Title: Protein abundance in wild-type human HEK293T cells [1-237 of 4278]

Unmodified HEK293T cells, a human embryonic kidney-derived line widely used in cell biology, were lysed whole in RIPA buffer and their proteins measured by isobaric-tag mass spectrometry. These cells served as the parental controls in a study of VPS13A, a large lipid-transfer protein whose loss causes the neurodegenerative disorder VPS13A disease (chorea-acanthocytosis).

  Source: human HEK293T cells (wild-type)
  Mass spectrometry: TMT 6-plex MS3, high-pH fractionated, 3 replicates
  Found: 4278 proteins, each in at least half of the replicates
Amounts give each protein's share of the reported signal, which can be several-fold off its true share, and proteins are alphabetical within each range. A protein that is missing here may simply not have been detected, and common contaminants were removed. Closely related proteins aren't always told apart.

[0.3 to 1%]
{"gene name": "ACTB", "description": "Actin, cytoplasmic 1"}
{"gene name": "DYNC1H1", "description": "Cytoplasmic dynein 1 heavy chain 1"}
{"gene name": "EEF1A1", "description": "Elongation factor 1-alpha 1"}
{"gene name": "EEF2", "description": "Elongation factor 2"}
{"gene name": "ENO1", "description": "Alpha-enolase"}
{"gene name": "FASN", "description": "Fatty acid synthase"}
{"gene name": "FLNA", "description": "Filamin-A"}
{"gene name": "GAPDH", "description": "Glyceraldehyde-3-phosphate dehydrogenase"}
{"gene name": "H1-3", "description": "Histone H1.3"}
{"gene name": "HNRNPU", "description": "Heterogeneous nuclear ribonucleoprotein U"}
{"gene name": "HSP90AB1", "description": "Heat shock protein HSP 90-beta"}
{"gene name": "HSPA1B", "description": "Heat shock 70 kDa protein 1B"}
{"gene name": "HSPA8", "description": "Heat shock cognate 71 kDa protein"}
{"gene name": "HSPD1", "description": "60 kDa heat shock protein, mitochondrial"}
{"gene name": "LDHB", "description": "L-lactate dehydrogenase B chain"}
{"gene name": "NCL", "description": "Nucleolin"}
{"gene name": "PARP1", "description": "Poly [ADP-ribose] polymerase 1"}
{"gene name": "PRKDC", "description": "DNA-dependent protein kinase catalytic subunit"}
{"gene name": "TUBA1C", "description": "Tubulin alpha-1C chain"}
{"gene name": "TUBB4B", "description": "Tubulin beta-4B chain"}

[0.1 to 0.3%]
{"gene name": "AARS1", "protein name": "Alanine--tRNA ligase, cytoplasmic"}
{"gene name": "ACLY", "protein name": "ATP-citrate synthase"}
{"gene name": "ACTN4", "protein name": "Alpha-actinin-4"}
{"gene name": "AHCY", "protein name": "Adenosylhomocysteinase"}
{"gene name": "ALDOA", "protein name": "Fructose-bisphosphate aldolase A"}
{"gene name": "ANP32A", "protein name": "Acidic leucine-rich nuclear phosphoprotein 32 family member A"}
{"gene name": "ATP1A1", "protein name": "Sodium/potassium-transporting ATPase subunit alpha-1"}
{"gene name": "ATP5F1A", "protein name": "ATP synthase F(1) complex subunit alpha, mitochondrial"}
{"gene name": "ATP5F1B", "protein name": "ATP synthase F(1) complex subunit beta, mitochondrial"}
{"gene name": "CA2", "protein name": "Carbonic anhydrase 2"}
{"gene name": "CALR", "protein name": "Calreticulin"}
{"gene name": "CAND1", "protein name": "Cullin-associated NEDD8-dissociated protein 1"}
{"gene name": "CANX", "protein name": "Calnexin"}
{"gene name": "CCT2", "protein name": "T-complex protein 1 subunit beta"}
{"gene name": "CCT3", "protein name": "T-complex protein 1 subunit gamma"}
{"gene name": "CCT4", "protein name": "T-complex protein 1 subunit delta"}
{"gene name": "CCT5", "protein name": "T-complex protein 1 subunit epsilon"}
{"gene name": "CCT6A", "protein name": "T-complex protein 1 subunit zeta"}
{"gene name": "CCT7", "protein name": "T-complex protein 1 subunit eta"}
{"gene name": "CCT8", "protein name": "T-complex protein 1 subunit theta"}
{"gene name": "CFL1", "protein name": "Cofilin-1"}
{"gene name": "CKAP5", "protein name": "Cytoskeleton-associated protein 5"}
{"gene name": "CKB", "protein name": "Creatine kinase B-type"}
{"gene name": "CLTC", "protein name": "Clathrin heavy chain 1"}
{"gene name": "CSDE1", "protein name": "Cold shock domain-containing protein E1"}
{"gene name": "CSE1L", "protein name": "Exportin-2"}
{"gene name": "DARS1", "protein name": "Aspartate--tRNA ligase, cytoplasmic"}
{"gene name": "DDB1", "protein name": "DNA damage-binding protein 1"}
{"gene name": "DDX1", "protein name": "ATP-dependent RNA helicase DDX1"}
{"gene name": "DDX17", "protein name": "Probable ATP-dependent RNA helicase DDX17"}
{"gene name": "DDX21", "protein name": "Nucleolar RNA helicase 2"}
{"gene name": "DDX39B", "protein name": "Spliceosome RNA helicase DDX39B"}
{"gene name": "DDX3X", "protein name": "ATP-dependent RNA helicase DDX3X"}
{"gene name": "DDX5", "protein name": "Probable ATP-dependent RNA helicase DDX5"}
{"gene name": "DHX9", "protein name": "ATP-dependent RNA helicase A"}
{"gene name": "DNAJA1", "protein name": "DnaJ homolog subfamily A member 1"}
{"gene name": "EEF1G", "protein name": "Elongation factor 1-gamma"}
{"gene name": "EFTUD2", "protein name": "116 kDa U5 small nuclear ribonucleoprotein component"}
{"gene name": "EIF3A", "protein name": "Eukaryotic translation initiation factor 3 subunit A"}
{"gene name": "EIF3CL", "protein name": "Eukaryotic translation initiation factor 3 subunit C-like protein"}
{"gene name": "EIF4A1", "protein name": "Eukaryotic initiation factor 4A-I"}
{"gene name": "EIF4G1", "protein name": "Eukaryotic translation initiation factor 4 gamma 1"}
{"gene name": "EIF5A", "protein name": "Eukaryotic translation initiation factor 5A-1"}
{"gene name": "EIF5B", "protein name": "Eukaryotic translation initiation factor 5B"}
{"gene name": "EPRS1", "protein name": "Bifunctional glutamate/proline--tRNA ligase"}
{"gene name": "FLNB", "protein name": "Filamin-B"}
{"gene name": "G3BP1", "protein name": "Ras GTPase-activating protein-binding protein 1"}
{"gene name": "GARS1", "protein name": "Glycine--tRNA ligase"}
{"gene name": "GART", "protein name": "Trifunctional purine biosynthetic protein adenosine-3"}
{"gene name": "GCN1", "protein name": "Stalled ribosome sensor GCN1"}
{"gene name": "GMPS", "protein name": "GMP synthase [glutamine-hydrolyzing]"}
{"gene name": "GPI", "protein name": "Glucose-6-phosphate isomerase"}
{"gene name": "GTF2I", "protein name": "General transcription factor II-I"}
{"gene name": "H1-2", "protein name": "Histone H1.2"}
{"gene name": "H1-4", "protein name": "Histone H1.4"}
{"gene name": "H2BC18", "protein name": "Histone H2B type 2-F"}
{"gene name": "H4C1", "protein name": "Histone H4"}
{"gene name": "HDLBP", "protein name": "Vigilin"}
{"gene name": "HMGB1", "protein name": "High mobility group protein B1"}
{"gene name": "HMGB2", "protein name": "High mobility group protein B2"}
{"gene name": "HNRNPA1", "protein name": "Heterogeneous nuclear ribonucleoprotein A1"}
{"gene name": "HNRNPA2B1", "protein name": "Heterogeneous nuclear ribonucleoproteins A2/B1"}
{"gene name": "HNRNPC", "protein name": "Heterogeneous nuclear ribonucleoproteins C1/C2"}
{"gene name": "HNRNPD", "protein name": "Heterogeneous nuclear ribonucleoprotein D0"}
{"gene name": "HNRNPH1", "protein name": "Heterogeneous nuclear ribonucleoprotein H"}
{"gene name": "HNRNPK", "protein name": "Heterogeneous nuclear ribonucleoprotein K"}
{"gene name": "HNRNPL", "protein name": "Heterogeneous nuclear ribonucleoprotein L"}
{"gene name": "HNRNPM", "protein name": "Heterogeneous nuclear ribonucleoprotein M"}
{"gene name": "HSP90AA1", "protein name": "Heat shock protein HSP 90-alpha"}
{"gene name": "HSP90B1", "protein name": "Endoplasmin"}
{"gene name": "HSPA4", "protein name": "Heat shock 70 kDa protein 4"}
{"gene name": "HSPA5", "protein name": "Endoplasmic reticulum chaperone BiP"}
{"gene name": "HSPA9", "protein name": "Stress-70 protein, mitochondrial"}
{"gene name": "HSPE1", "protein name": "10 kDa heat shock protein, mitochondrial"}
{"gene name": "HSPH1", "protein name": "Heat shock protein 105 kDa"}
{"gene name": "IARS1", "protein name": "Isoleucine--tRNA ligase, cytoplasmic"}
{"gene name": "IGF2BP1", "protein name": "Insulin-like growth factor 2 mRNA-binding protein 1"}
{"gene name": "ILF2", "protein name": "Interleukin enhancer-binding factor 2"}
{"gene name": "ILF3", "protein name": "Interleukin enhancer-binding factor 3"}
{"gene name": "IPO5", "protein name": "Importin-5"}
{"gene name": "IQGAP1", "protein name": "Ras GTPase-activating-like protein IQGAP1"}
{"gene name": "KHSRP", "protein name": "Far upstream element-binding protein 2"}
{"gene name": "KPNB1", "protein name": "Importin subunit beta-1"}
{"gene name": "LDHA", "protein name": "L-lactate dehydrogenase A chain"}
{"gene name": "LMNB1", "protein name": "Lamin-B1"}
{"gene name": "LRPPRC", "protein name": "Leucine-rich PPR motif-containing protein, mitochondrial"}
{"gene name": "LTA4H", "protein name": "Leukotriene A-4 hydrolase"}
{"gene name": "MAP4", "protein name": "Microtubule-associated protein 4"}
{"gene name": "MATR3", "protein name": "Matrin-3"}
{"gene name": "MDH2", "protein name": "Malate dehydrogenase, mitochondrial"}
{"gene name": "MKI67", "protein name": "Proliferation marker protein Ki-67"}
{"gene name": "MTHFD1", "protein name": "C-1-tetrahydrofolate synthase, cytoplasmic"}
{"gene name": "MYBBP1A", "protein name": "Myb-binding protein 1A"}
{"gene name": "MYH10", "protein name": "Myosin-10"}
{"gene name": "MYH9", "protein name": "Myosin-9"}
{"gene name": "NASP", "protein name": "Nuclear autoantigenic sperm protein"}
{"gene name": "NME2", "protein name": "Nucleoside diphosphate kinase B"}
{"gene name": "NOLC1", "protein name": "Nucleolar and coiled-body phosphoprotein 1"}
{"gene name": "NONO", "protein name": "Non-POU domain-containing octamer-binding protein"}
{"gene name": "NPM1", "protein name": "Nucleophosmin"}
{"gene name": "P4HB", "protein name": "Protein disulfide-isomerase"}
{"gene name": "PA2G4", "protein name": "Proliferation-associated protein 2G4"}
{"gene name": "PABPC1", "protein name": "Polyadenylate-binding protein 1"}
{"gene name": "PAICS", "protein name": "Bifunctional phosphoribosylaminoimidazole carboxylase/phosphoribosylaminoimidazole succinocarboxamide synthetase"}
{"gene name": "PCNA", "protein name": "Proliferating cell nuclear antigen"}
{"gene name": "PDCD6IP", "protein name": "Programmed cell death 6-interacting protein"}
{"gene name": "PDIA3", "protein name": "Protein disulfide-isomerase A3"}
{"gene name": "PDIA4", "protein name": "Protein disulfide-isomerase A4"}
{"gene name": "PFN1", "protein name": "Profilin-1"}
{"gene name": "PGAM1", "protein name": "Phosphoglycerate mutase 1"}
{"gene name": "PGK1", "protein name": "Phosphoglycerate kinase 1"}
{"gene name": "PHGDH", "protein name": "D-3-phosphoglycerate dehydrogenase"}
{"gene name": "PKM", "protein name": "Pyruvate kinase PKM"}
{"gene name": "PLS3", "protein name": "Plastin-3"}
{"gene name": "PPA1", "protein name": "Inorganic pyrophosphatase"}
{"gene name": "PPIA", "protein name": "Peptidyl-prolyl cis-trans isomerase A"}
{"gene name": "PRDX1", "protein name": "Peroxiredoxin-1"}
{"gene name": "PRPF8", "protein name": "Pre-mRNA-processing-splicing factor 8"}
{"gene name": "PRRC2C", "protein name": "Protein PRRC2C"}
{"gene name": "PSAT1", "protein name": "Phosphoserine aminotransferase"}
{"gene name": "PSMD1", "protein name": "26S proteasome non-ATPase regulatory subunit 1"}
{"gene name": "RACK1", "protein name": "Small ribosomal subunit protein RACK1"}
{"gene name": "RAN", "protein name": "GTP-binding nuclear protein Ran"}
{"gene name": "RANBP2", "protein name": "E3 SUMO-protein ligase RanBP2"}
{"gene name": "RANGAP1", "protein name": "Ran GTPase-activating protein 1"}
{"gene name": "RARS1", "protein name": "Arginine--tRNA ligase, cytoplasmic"}
{"gene name": "RDX", "protein name": "Radixin"}
{"gene name": "RPL10A", "protein name": "Large ribosomal subunit protein uL1"}
{"gene name": "RPL13", "protein name": "Large ribosomal subunit protein eL13"}
{"gene name": "RPL13A", "protein name": "Large ribosomal subunit protein uL13"}
{"gene name": "RPL15", "protein name": "Large ribosomal subunit protein eL15"}
{"gene name": "RPL18A", "protein name": "Large ribosomal subunit protein eL20"}
{"gene name": "RPL23A", "protein name": "Large ribosomal subunit protein uL23"}
{"gene name": "RPL29", "protein name": "Large ribosomal subunit protein eL29"}
{"gene name": "RPL3", "protein name": "Large ribosomal subunit protein uL3"}
{"gene name": "RPL4", "protein name": "Large ribosomal subunit protein uL4"}
{"gene name": "RPL6", "protein name": "Large ribosomal subunit protein eL6"}
{"gene name": "RPL7", "protein name": "Large ribosomal subunit protein uL30"}
{"gene name": "RPL7A", "protein name": "Large ribosomal subunit protein eL8"}
{"gene name": "RPLP0", "protein name": "Large ribosomal subunit protein uL10"}
{"gene name": "RPLP2", "protein name": "Large ribosomal subunit protein P2"}
{"gene name": "RPN1", "protein name": "Dolichyl-diphosphooligosaccharide--protein glycosyltransferase subunit 1"}
{"gene name": "RPS10", "protein name": "Small ribosomal subunit protein eS10"}
{"gene name": "RPS16", "protein name": "Small ribosomal subunit protein uS9"}
{"gene name": "RPS19", "protein name": "Small ribosomal subunit protein eS19"}
{"gene name": "RPS2", "protein name": "Small ribosomal subunit protein uS5"}
{"gene name": "RPS27A", "protein name": "Ubiquitin-ribosomal protein eS31 fusion protein"}
{"gene name": "RPS3", "protein name": "Small ribosomal subunit protein uS3"}
{"gene name": "RPS3A", "protein name": "Small ribosomal subunit protein eS1"}
{"gene name": "RPS4X", "protein name": "Small ribosomal subunit protein eS4, X isoform"}
{"gene name": "RRBP1", "protein name": "Ribosome-binding protein 1"}
{"gene name": "RRM1", "protein name": "Ribonucleoside-diphosphate reductase large subunit"}
{"gene name": "RUVBL1", "protein name": "RuvB-like 1"}
{"gene name": "SERBP1", "protein name": "SERPINE1 mRNA-binding protein 1"}
{"gene name": "SF3B1", "protein name": "Splicing factor 3B subunit 1"}
{"gene name": "SF3B3", "protein name": "Splicing factor 3B subunit 3"}
{"gene name": "SFPQ", "protein name": "Splicing factor, proline- and glutamine-rich"}
{"gene name": "SLC25A5", "protein name": "ADP/ATP translocase 2"}
{"gene name": "SMC1A", "protein name": "Structural maintenance of chromosomes protein 1A"}
{"gene name": "SNRNP200", "protein name": "U5 small nuclear ribonucleoprotein 200 kDa helicase"}
{"gene name": "SPTAN1", "protein name": "Spectrin alpha chain, non-erythrocytic 1"}
{"gene name": "SRRM2", "protein name": "Serine/arginine repetitive matrix protein 2"}
{"gene name": "SSB", "protein name": "Lupus La protein"}
{"gene name": "STIP1", "protein name": "Stress-induced-phosphoprotein 1"}
{"gene name": "SYNCRIP", "protein name": "Heterogeneous nuclear ribonucleoprotein Q"}
{"gene name": "TARS1", "protein name": "Threonine--tRNA ligase 1, cytoplasmic"}
{"gene name": "TCOF1", "protein name": "Treacle protein"}
{"gene name": "TCP1", "protein name": "T-complex protein 1 subunit alpha"}
{"gene name": "TKT", "protein name": "Transketolase"}
{"gene name": "TLN1", "protein name": "Talin-1"}
{"gene name": "TPI1", "protein name": "Triosephosphate isomerase"}
{"gene name": "TPR", "protein name": "Nucleoprotein TPR"}
{"gene name": "TRIM28", "protein name": "Transcription intermediary factor 1-beta"}
{"gene name": "TUBB", "protein name": "Tubulin beta chain"}
{"gene name": "UBA1", "protein name": "Ubiquitin-like modifier-activating enzyme 1"}
{"gene name": "VCL", "protein name": "Vinculin"}
{"gene name": "VCP", "protein name": "Transitional endoplasmic reticulum ATPase"}
{"gene name": "VDAC1", "protein name": "Non-selective voltage-gated ion channel VDAC1"}
{"gene name": "VIM", "protein name": "Vimentin"}
{"gene name": "XPO1", "protein name": "Exportin-1"}
{"gene name": "XRCC5", "protein name": "X-ray repair cross-complementing protein 5"}
{"gene name": "XRCC6", "protein name": "X-ray repair cross-complementing protein 6"}
{"gene name": "YARS1", "protein name": "Tyrosine--tRNA ligase, cytoplasmic"}
{"gene name": "YWHAE", "protein name": "14-3-3 protein epsilon"}
{"gene name": "YWHAZ", "protein name": "14-3-3 protein zeta/delta"}

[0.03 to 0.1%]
{"symbol": "ABCE1", "protein": "ATP-binding cassette sub-family E member 1"}
{"symbol": "ASNS", "protein": "Asparagine synthetase [glutamine-hydrolyzing]"}
{"symbol": "CACYBP", "protein": "Calcyclin-binding protein"}
{"symbol": "CAP1", "protein": "Adenylyl cyclase-associated protein 1"}
{"symbol": "COPA", "protein": "Coatomer subunit alpha"}
{"symbol": "CS", "protein": "Citrate synthase, mitochondrial"}
{"symbol": "DHX15", "protein": "ATP-dependent RNA helicase DHX15"}
{"symbol": "FKBP4", "protein": "Peptidyl-prolyl cis-trans isomerase FKBP4"}
{"symbol": "IMPDH2", "protein": "Inosine-5'-monophosphate dehydrogenase 2"}
{"symbol": "LRRC59", "protein": "Leucine-rich repeat-containing protein 59"}
{"symbol": "MCM4", "protein": "DNA replication licensing factor MCM4"}
{"symbol": "NAA15", "protein": "N-alpha-acetyltransferase 15, NatA auxiliary subunit"}
{"symbol": "NUP205", "protein": "Nuclear pore complex protein Nup205"}
{"symbol": "PPIB", "protein": "Peptidyl-prolyl cis-trans isomerase B"}
{"symbol": "PRDX6", "protein": "Peroxiredoxin-6"}
{"symbol": "PTBP1", "protein": "Polypyrimidine tract-binding protein 1"}
{"symbol": "RPL32", "protein": "Large ribosomal subunit protein eL32"}
{"symbol": "RPL5", "protein": "Large ribosomal subunit protein uL18"}
{"symbol": "RPL9", "protein": "Large ribosomal subunit protein uL6"}
{"symbol": "RPS11", "protein": "Small ribosomal subunit protein uS17"}
{"symbol": "RPS6", "protein": "Small ribosomal subunit protein eS6"}
{"symbol": "RPS7", "protein": "Small ribosomal subunit protein eS7"}
{"symbol": "RPS9", "protein": "Small ribosomal subunit protein uS4"}
{"symbol": "RPSA", "protein": "Small ribosomal subunit protein uS2"}
{"symbol": "RSL1D1", "protein": "Ribosomal L1 domain-containing protein 1"}
{"symbol": "SF3B2", "protein": "Splicing factor 3B subunit 2"}
{"symbol": "SMC2", "protein": "Structural maintenance of chromosomes protein 2"}
{"symbol": "SMC4", "protein": "Structural maintenance of chromosomes protein 4"}
{"symbol": "SPTBN1", "protein": "Spectrin beta chain, non-erythrocytic 1"}
{"symbol": "TAGLN2", "protein": "Transgelin-2"}
{"symbol": "TRAP1", "protein": "Heat shock protein 75 kDa, mitochondrial"}
{"symbol": "VDAC2", "protein": "Non-selective voltage-gated ion channel VDAC2"}

The most abundant proteins are the usual workhorses of a fast-growing cultured line: chaperones such as HSPA8, HSP90AB1 and HSPD1, translation elongation factors EEF1A1 and EEF2, glycolytic enzymes such as GAPDH, ENO1 and PKM, and cytoskeletal actin and tubulins. Nuclear proteins including nucleolin, PARP1, linker histones H1.2 and H1.3 and several hnRNPs also rank high, consistent with a whole-cell lysate that includes chromatin.